CBP20 (Nuclear cap-binding protein subunit 2) in Arabidopsis thaliana

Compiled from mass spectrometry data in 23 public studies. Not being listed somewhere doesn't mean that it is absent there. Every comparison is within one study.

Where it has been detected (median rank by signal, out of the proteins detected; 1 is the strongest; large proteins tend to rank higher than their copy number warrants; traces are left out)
root [no. 1900 of 5700 (4 studies, 1300 to 2100)]
cultured cells [no. 1900 of 5100 (2 studies, 1700 to 2200)]
mature pollen [no. 2000 of 3700 (1 study)]
seed [no. 3000 of 7800 (1 study)]
shoot [no. 2400 of 4400 (3 studies, 1300 to 2600)]
whole plant [no. 3200 of 7700 (2 studies)]
seedling [no. 2800 of 5800 (7 studies, 2200 to 3500)]
cell suspension culture [no. 3300 of 4800 (1 study)]

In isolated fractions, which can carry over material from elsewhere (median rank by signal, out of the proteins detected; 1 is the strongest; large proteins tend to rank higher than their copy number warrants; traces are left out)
seed, polysomes [no. 660 of 5300 (1 study)]

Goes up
seeds of Arabidopsis thaliana accession Cvi-0 vs seeds of Arabidopsis thaliana accession Col-0 | Cvi-0 vs Col-0, imbibed seeds, monosomal fraction | 1.9× (n=3)
whole seedlings of Arabidopsis thaliana Col-0 grown 3 days in the dark | 72 h white light vs 0 h (etiolated) | 1.7× (n=3)

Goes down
8-day-old dark-grown seedlings of Arabidopsis thaliana | lon1-1 mutant vs wild type Col-0 | 1.5× (n=3)
Arabidopsis thaliana plants | carbon starvation vs control with carbon, in atg5 knockout | 1.7× (n=4)

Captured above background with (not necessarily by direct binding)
streptavidin pull-downs from biotin-treated 7-day-old Arabidopsis thaliana seedlings | GBPL3-TurboID-3HA pull-down vs wild-type control pull-down | quantified only in GBPL3 bait (n=2)
streptavidin pull-downs from 10-day-old Arabidopsis thaliana seedlings | PININ-TurboID vs TurboID-YFP control | 8.2× (n=3)
m7GTP cap pull-downs from whole wild-type Col-0 Arabidopsis thaliana plants vs blank agarose bead pull-downs from whole wild-type Col-0 Arabidopsis thaliana plants | m7GTP cap pull-down vs blank agarose bead control, TuMV-infected | quantified only in WT TuMV cap (n=2)
m7GTP cap pull-downs from whole eif4e1 knockout Arabidopsis thaliana plants vs blank agarose bead pull-downs from whole eif4e1 knockout Arabidopsis thaliana plants | m7GTP cap pull-down vs blank agarose bead control, mock-inoculated | quantified only in KO mock cap (n=2)
m7GTP cap pull-downs from whole eif4e1 knockout Arabidopsis thaliana plants vs blank agarose bead pull-downs from whole eif4e1 knockout Arabidopsis thaliana plants | m7GTP cap pull-down vs blank agarose bead control, TuMV-infected | quantified only in KO TuMV cap (n=2)